# Mus musculus Ig heavy chain V region X44 (P01807)

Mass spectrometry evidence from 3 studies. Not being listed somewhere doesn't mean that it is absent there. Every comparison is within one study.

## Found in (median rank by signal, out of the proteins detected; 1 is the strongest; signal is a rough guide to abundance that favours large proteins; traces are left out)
- blood plasma (Mus musculus with Candida albicans)  rank 220 of 450 (1 study)
- visceral adipose tissue  rank 5200 of 8700 (1 study)
- subcutaneous adipose tissue  rank 5400 of 8700 (1 study)

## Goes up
- malaria-associated ARDS at 9 days post-infection vs uninfected control, in TCA/acetone-precipitated serum of adult male DBA/2 mice: 1.8x (n=4)

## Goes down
- malaria-associated ARDS at 7 days post-infection vs uninfected control, in serum of adult male DBA/2 mice: 2x (n=4)